Rattus norvegicus Ctgf, connective tissue growth factor [ENSRNOP00000020528]

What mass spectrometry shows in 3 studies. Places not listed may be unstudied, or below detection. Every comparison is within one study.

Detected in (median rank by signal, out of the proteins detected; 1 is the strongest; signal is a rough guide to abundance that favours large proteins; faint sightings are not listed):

* cardiomyocytes  rank 1700 of 4000 (1 study)
* R28 cells  rank 2100 of 4200 (1 study)
* right atrium  rank 2500 of 5700 (1 study)
* left atrium  rank 2800 of 5600 (1 study)

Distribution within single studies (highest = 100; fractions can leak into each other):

* right atrium 100, left atrium 60

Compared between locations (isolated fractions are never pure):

* right atrium vs right ventricle, in heart tissue of rats: quantified only in right atrium (n=3)